Toxoplasma gondii TGGT1_278530 – putative multiprotein bridging factor type 1 family transcriptional co-activator

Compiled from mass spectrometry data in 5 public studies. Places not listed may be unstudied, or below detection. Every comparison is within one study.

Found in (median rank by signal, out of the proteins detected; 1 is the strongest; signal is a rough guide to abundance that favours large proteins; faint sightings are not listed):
tachyzoites: no. 720 of 4400 (3 studies, 510 to 990)
cultured cells: no. 770 of 2600 (1 study)

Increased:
Toxoplasma gondii infection vs uninfected [cultured human cells]: quantified only in infected (n=6)

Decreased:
iron depletion (deferoxamine) vs control [Toxoplasma gondii GT1 tachyzoites purified from infected human foreskin fibroblast cultures]: 1.9-fold (n=3)